**SusC homolog (BT_2172) in Bacteroides thetaiotaomicron [Q8A5R6]**

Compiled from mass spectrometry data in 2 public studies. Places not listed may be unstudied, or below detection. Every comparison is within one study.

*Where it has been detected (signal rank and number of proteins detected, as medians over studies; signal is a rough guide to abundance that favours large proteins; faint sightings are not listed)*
* cultured cells [#1000 of 2200 (1 study)]

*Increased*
* total membrane fraction of Bacteroides thetaiotaomicron VPI-5482 cultured anaerobically in rich medium | bamH deletion vs wild type | 1.6× (n=3)

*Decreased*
* whole cells of Bacteroides thetaiotaomicron VPI-5482 | BT1221 (G6PDH) deletion vs wild type | 3.2× (n=6)